## NOL9 Nucleolar protein 9 in Chlorocebus sabaeus [A0A0D9S8S3]

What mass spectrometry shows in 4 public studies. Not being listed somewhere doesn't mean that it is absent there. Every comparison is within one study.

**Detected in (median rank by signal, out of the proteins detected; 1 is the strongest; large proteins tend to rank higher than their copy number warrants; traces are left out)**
Vero E6 cells	rank 910 of 5100 (2 studies, 860 to 950)
Vero E6 cells (Chlorocebus sabaeus with Severe acute respiratory syndrome coronavirus 2)	rank 940 of 4400 (3 studies, 760 to 2300)
COS-7 cells	rank 2700 of 7900 (1 study)